## Mfn2, Mitofusin-2 in Rattus norvegicus

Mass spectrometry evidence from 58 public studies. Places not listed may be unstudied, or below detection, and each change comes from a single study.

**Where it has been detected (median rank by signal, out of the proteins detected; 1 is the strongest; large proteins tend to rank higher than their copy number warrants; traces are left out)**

- lateral septum; rank 580 of 3800 (1 study)
- spinal cord; rank 1300 of 6200 (3 studies, 700 to 2600)
- INS-1 cells; rank 1200 of 5000 (1 study)
- medial amygdala; rank 1200 of 4500 (1 study)
- hippocampus; rank 1200 of 4600 (8 studies, middle half 910 to 1600)
- INS-1 832/13 cells; rank 1200 of 3200 (1 study)
- NR8383 cells; rank 1200 of 3700 (2 studies, 830 to 1600)
- medial prefrontal cortex; rank 1400 of 4500 (1 study)
- cerebral cortex; rank 1500 of 3900 (1 study)
- nucleus accumbens; rank 1900 of 5900 (2 studies, 1300 to 2500)
- heart left ventricle; rank 1500 of 3600 (2 studies, 1400 to 1600)
- frontal cortex; rank 2000 of 5800 (2 studies, 1500 to 2500)
- neocortex; rank 1500 of 3300 (1 study)
- brain; rank 1600 of 3400 (6 studies, 1200 to 2400)
- cardiomyocytes; rank 2000 of 5500 (1 study)
- right atrium; rank 2000 of 5700 (1 study)
- right ventricle; rank 2000 of 5300 (1 study)
- bone marrow mesenchymal stromal cells; rank 2300 of 7300 (1 study)
- left atrium; rank 2100 of 5600 (1 study)
- cerebellar white matter; rank 2000 of 4900 (1 study)
- liver; rank 1700 of 3500 (7 studies, 1200 to 3100)
- trigeminal ganglion; rank 2000 of 4800 (1 study)
- cerebellum molecular layer; rank 2100 of 5100 (1 study)
- left ventricle; rank 2200 of 5400 (1 study)
- heart; rank 2000 of 4300 (6 studies, 1300 to 2900)
- primitive heart tube; rank 2700 of 7100 (1 study)
- heart ventricle; rank 1500 of 2100 (1 study)
- skeletal muscle; rank 1700 of 2600 (2 studies, 1200 to 2200)
- kidney tubules; rank 2600 of 5900 (1 study)
- spermatids; rank 2400 of 4200 (1 study)
- glomerulus; rank 2900 of 6200 (1 study)
- cortical neurons; rank 2500 of 4700 (1 study)
- kidney; rank 2700 of 5100 (5 studies, 1700 to 2900)
- INS-1E cells; rank 3800 of 10000 (1 study)
- lung; rank 3400 of 7600 (2 studies)
- spermatocytes; rank 2600 of 4300 (1 study)
- heart primordium; rank 3500 of 7200 (1 study)
- testis; rank 2700 of 4200 (2 studies, 1800 to 3600)
- cultured neuronal cells; rank 3400 of 6300 (1 study)

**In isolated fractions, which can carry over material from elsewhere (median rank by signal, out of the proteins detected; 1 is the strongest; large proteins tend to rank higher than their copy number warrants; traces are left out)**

- L6 myoblasts, membranes; rank 320 of 6200 (1 study)
- prefrontal cortex, synaptosomes; rank 390 of 1800 (1 study)
- frontal cortex, synaptosomes; rank 1000 of 6700 (1 study)
- cultured neurons, membranes; rank 680 of 2300 (1 study)
- hippocampus, synaptoneurosomes; rank 890 of 3800 (1 study)
- liver, microsomes; rank 1200 of 5400 (1 study)
- INS-1E cells, membranes; rank 1800 of 9300 (1 study)

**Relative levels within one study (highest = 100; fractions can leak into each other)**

- fractions of INS-1E cells: membranes 100, whole 33, nucleus 20, cytoplasm 2

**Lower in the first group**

- hearts of young Sprague-Dawley rats, males and females pooled | doxorubicin vs saline | 1.8× (n=6)

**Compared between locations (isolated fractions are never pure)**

- Rattus norvegicus INS-1E cells | cytoplasm vs total lysate | 24× lower (n=3)
- Rattus norvegicus INS-1E cells | membrane fraction vs total lysate | 2.4× higher (n=3)
- Rattus norvegicus INS-1E cells | nucleus vs total lysate | 1.7× lower (n=3)
- Rattus norvegicus | liver vs brain | 3× lower (n=8, technical repeats)